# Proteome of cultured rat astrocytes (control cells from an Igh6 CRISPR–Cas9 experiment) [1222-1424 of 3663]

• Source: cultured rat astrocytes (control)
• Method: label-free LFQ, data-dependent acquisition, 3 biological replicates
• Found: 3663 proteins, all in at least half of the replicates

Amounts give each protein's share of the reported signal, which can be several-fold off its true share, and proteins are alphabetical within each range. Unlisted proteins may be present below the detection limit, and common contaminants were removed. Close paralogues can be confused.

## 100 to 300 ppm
Gene	Name
Abcd3	ATP-binding cassette sub-family D member 3
Carhsp1	Calcium-regulated heat stable protein 1
Cox5b	Cytochrome c oxidase subunit 5B, mitochondrial
Crk	Adapter molecule crk
Cstb	Cystatin-B
Eef1e1	
Ehd4	EH-domain containing 4
Lrrn4	Leucine rich repeat neuronal 4
Mogs	Mannosyl-oligosaccharide glucosidase
Mrpl12	Large ribosomal subunit protein bL12m
Myef2	Myelin expression factor 2
Rbm14	RNA-binding protein 14
Ripor2/Ftl1	Rho family-interacting cell polarization regulator 2
Sh3bgrl3	SH3 domain-binding glutamic acid-rich-like protein 3

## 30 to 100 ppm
Gene	Protein
Aaas	Aladin
Acsl4	Long-chain-fatty-acid--CoA ligase 4
Actl6a	Actin-like protein 6A
Acy1a	Aminoacylase-1A
Adh7	All-trans-retinol dehydrogenase [NAD(+)] ADH7
Adi1	Acireductone dioxygenase
Adsl	Adenylosuccinate lyase
Akr7a2	Aflatoxin B1 aldehyde reductase member 2
Aldh1l2	10-formyltetrahydrofolate dehydrogenase
Aldh3a2	Aldehyde dehydrogenase family 3 member A2
Ankrd17	Ankyrin repeat domain-containing protein 17
Aqr	
Arf6	ADP-ribosylation factor 6
Arfgap1	ADP-ribosylation factor GTPase-activating protein 1
Arfgap2	ADP-ribosylation factor GTPase-activating protein 2
Arfip1	Arfaptin-1
Arhgef1	Rho guanine nucleotide exchange factor 1
Atp13a1	Endoplasmic reticulum transmembrane helix translocase
Atp2b1	Plasma membrane calcium-transporting ATPase 1
Atp5mf	ATP synthase F(0) complex subunit f, mitochondrial
Atp5pb	ATP synthase peripheral stalk subunit b, mitochondrial
Atp6v0d1	V-type proton ATPase subunit
Atp6v1b2	V-type proton ATPase subunit B, brain isoform
Bag3	BAG family molecular chaperone regulator 3
Bcat2	Branched-chain-amino-acid aminotransferase, mitochondrial
Bola2	BolA-like protein 2
Bpnt1	3'(2'),5'-bisphosphate nucleotidase 1
Cab39	Calcium binding protein 39
Camk2d	Calcium/calmodulin-dependent protein kinase type II subunit delta
Cbx5	Cbx5 protein
Cd63	CD63 antigen
Cdh3	Cadherin 3
Cdkn2a	Tumor suppressor ARF
Chchd3	Coiled-coil-helix-coiled-coil-helix domain containing 3
Cherp	Calcium homeostasis endoplasmic reticulum protein
Chmp4b	Charged multivesicular body protein 4B
Clta	Clathrin light chain A
Cops6	COP9 signalosome complex subunit 6
Crnkl1	Crooked neck-like protein 1
Cstf2	Cleavage stimulation factor subunit 2
Cul1	Cullin-1
Cwf19l1	CWF19-like protein 1
Cyb5b	Cytochrome b5 type B
Diaph1	Protein diaphanous homolog 1
Dipk2a	Divergent protein kinase domain 2A
Dnaja2	DnaJ homolog subfamily A member 2
Dnajc10	DnaJ homolog subfamily C member 10
Dnajc13	DnaJ heat shock protein family (Hsp40) member C13
Dnajc3	DnaJ homolog subfamily C member 3
Drg1	Developmentally-regulated GTP-binding protein 1
Drg2	Developmentally regulated GTP binding protein 2
Dusp3	Dual specificity protein phosphatase
Dync1i2	Cytoplasmic dynein 1 intermediate chain 2
Eif4b	Eukaryotic translation initiation factor 4B
Emc8	ER membrane protein complex subunit 8
Eml4	Echinoderm microtubule-associated protein-like 4
Ero1a	ERO1-like protein alpha
Faf2	FAS-associated factor 2
Fdft1	Squalene synthase
Fermt2	Fermitin family homolog 2 (Drosophila)
Fth1	Ferritin heavy chain
Gatm	Glycine amidinotransferase, mitochondrial
Gemin5	Gem-associated protein 5
Gfus	GDP-L-fucose synthase
Gnaq	Guanine nucleotide-binding protein G(q) subunit alpha
Gnl1	Guanine nucleotide-binding protein-like 1
Gps1	COP9 signalosome complex subunit 1
Gpx8	Glutathione peroxidase
Gtf2i	General transcription factor II-I
Gtpbp4	GTP-binding protein 4
Hells	Proliferation-associated SNF2-like protein
Hexa	Beta-hexosaminidase subunit alpha
Hexb	Beta-hexosaminidase subunit beta
Hspbp1	Hsp70-binding protein 1
Idh3B	Isocitrate dehydrogenase [NAD] subunit beta, mitochondrial
Idh3g	Isocitrate dehydrogenase [NAD] subunit gamma 1, mitochondrial
Inf2	Inverted formin-2
Jpt1	Jupiter microtubule associated homolog 1
Kdm1a	
Kntc1	Kinetochore associated 1
Lamp2	Lysosome-associated membrane glycoprotein 2
Larp1	La ribonucleoprotein 1, translational regulator
Lbr	Delta(14)-sterol reductase LBR
Lmnb2	Lamin B2
Lrrc47	Leucine rich repeat containing 47
Mad2l1	Mitotic spindle assembly checkpoint protein MAD2A
Mbnl1	Muscleblind-like splicing regulator 1
Memo1	Protein MEMO1
Mia3	MIA SH3 domain ER export factor 3
Mms19	MMS19 nucleotide excision repair protein
Mob1a	MOB kinase activator 1A
Mtdh	Protein LYRIC
Mthfd2	methenyltetrahydrofolate cyclohydrolase
Mycbp	
Myl12b	Myosin regulatory light chain 12B
Nae1	NEDD8-activating enzyme E1 regulatory subunit
Nampt	Nicotinamide phosphoribosyltransferase
Naxe	NAD(P)H-hydrate epimerase
Nckap1	Nck-associated protein 1
Ndufs2	NADH dehydrogenase [ubiquinone] iron-sulfur protein 2, mitochondrial
Nedd4l	HECT-type E3 ubiquitin transferase
Niban1	Protein Niban 1
Nid2	Nidogen-2
Nit2	Omega-amidase NIT2
Nln	Neurolysin, mitochondrial
Nup153	Nuclear pore complex protein Nup153
Nup50	Nuclear pore complex protein Nup50
Osbp	Oxysterol-binding protein
P3h2	Prolyl 3-hydroxylase 2
Pabpn1	Polyadenylate-binding protein 2
Pdap1	28 kDa heat- and acid-stable phosphoprotein
Pdxk	Pyridoxal kinase
Pelp1	Proline-, glutamic acid- and leucine-rich protein 1
Pfdn5	Prefoldin subunit 5
Pfkm	ATP-dependent 6-phosphofructokinase, muscle type
Plbd2	Putative phospholipase B-like 2
Pmm2	Phosphomannomutase
Por	NADPH--cytochrome P450 reductase
Ppp1r12a	Protein phosphatase 1 regulatory subunit 12A
Ppp3cb	Serine/threonine-protein phosphatase 2B catalytic subunit beta isoform
Ppp6c	Serine/threonine-protein phosphatase 6 catalytic subunit
Prim1	DNA primase
Prrc1	Protein PRRC1
Ptgfrn	Prostaglandin F2 receptor negative regulator
Ptgis	Prostacyclin synthase
Pxdn	Peroxidasin
Qdpr	Dihydropteridine reductase
Ranbp3	RAN binding protein 3
Rfc2	Replication factor C subunit 2
Ripk3	Receptor-interacting serine/threonine-protein kinase 3
Rock2	Rho-associated protein kinase 2
Rpa2	Replication protein A 32 kDa subunit
Rpl22l2	Ribosomal protein L22-like 2
Rps28	Small ribosomal subunit protein eS28
Rrp12	Ribosomal RNA processing 12
Rsu1	Ras suppressor protein 1
RT1.A(u)	RT1 class I histocompatibility antigen, AA alpha chain
Scamp3	Secretory carrier-associated membrane protein
Scp2	Sterol carrier protein 2
Sdf2	Stromal cell derived factor 2
Septin8	Septin-8
Sf3a2	Splicing factor 3A subunit 2
Sfr1	Swi5-dependent recombination DNA repair protein 1 homolog
Sh3glb1	Endophilin-B1
Skic8	Superkiller complex protein 8
Slc25a12	Electrogenic aspartate/glutamate antiporter SLC25A12, mitochondrial
Smarce1	SWI/SNF-related matrix-associated actin-dependent regulator of chromatin subfamily E member 1
Smtn	Smoothelin
Snx12	Sorting nexin 12
Snx5	Sorting nexin-5
Spc24	Kinetochore protein Spc24
Spr	Sepiapterin reductase
Srp68	Signal recognition particle subunit SRP68
Srp72	Signal recognition particle subunit SRP72
Srpra	Signal recognition particle receptor subunit alpha
Srsf10	Serine/arginine-rich splicing factor 10
Srsf11	Similar to splicing factor p54, isoform CRA_b
Srsf6	Serine/arginine-rich splicing factor 6
Suclg1	Succinate--CoA ligase [ADP/GDP-forming] subunit alpha, mitochondrial
Sumo1	Small ubiquitin-related modifier 1
Supt6h	Transcription elongation factor SPT6
Syap1	Synapse-associated protein 1
Tbca	Tubulin-specific chaperone A
Tbcb	Tubulin-folding cofactor B
Tgfb1i1	Transforming growth factor beta-1-induced transcript 1 protein
Timm13	Mitochondrial import inner membrane translocase subunit Tim13
Tjp1	Tight junction protein ZO-1
Tln2	Talin 2
Tm9sf4	Transmembrane 9 superfamily member 4
Tmem214	Transmembrane protein 214
Tmx3	Protein disulfide-isomerase TMX3
Tnc	Tenascin
Tnpo3	Transportin 3
Tomm34	Mitochondrial import receptor subunit TOM34
Tomm40	Mitochondrial import receptor subunit TOM40 homolog
Tra2b	Transformer-2 protein homolog beta
Trim32	E3 ubiquitin-protein ligase TRIM32
Trmt1	tRNA (guanine(26)-N(2))-dimethyltransferase
Tubg1	Tubulin gamma-1 chain
Ube2c	Ubiquitin-conjugating enzyme E2 C
Ufd1	Ubiquitin recognition factor in ER-associated degradation protein 1
Ugp2	UTP--glucose-1-phosphate uridylyltransferase
Uqcrq	Cytochrome b-c1 complex subunit 8
Urod	Uroporphyrinogen decarboxylase
Vps26b	VPS26 retromer complex component B
Ybx3	Y-box-binding protein 3
Zfp207	RCG33491, isoform CRA_b
Znrd2	Zinc ribbon domain containing 2
Zw10	Centromere/kinetochore protein zw10 homolog